# FMR1 FMRP translational regulator 1 in Sus scrofa [K7GNF4]

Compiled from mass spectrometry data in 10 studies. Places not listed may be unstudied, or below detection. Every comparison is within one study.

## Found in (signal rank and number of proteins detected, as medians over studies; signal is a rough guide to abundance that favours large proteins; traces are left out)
• granulosa cells: #460 of 4300 (1 study)
• distal colon: #1400 of 3200 (1 study)
• oocytes: #1100 of 1700 (1 study)
• pituitary gland: #2400 of 6400 (1 study)
• duodenum: #1800 of 3500 (1 study)
• endometrium: #2600 of 5100 (1 study)
• cecum: #2300 of 3500 (1 study)
• pancreatic ductal organoids: #3600 of 8300 (1 study)
• liver: #3300 of 5600 (1 study)
• left atrium: #3300 of 5200 (1 study)
• right atrium: #3300 of 5200 (1 study)
• right ventricle: #3400 of 5000 (1 study)
• lung: #3800 of 6100 (1 study)
• anterior pituitary cells: #4100 of 6400 (1 study)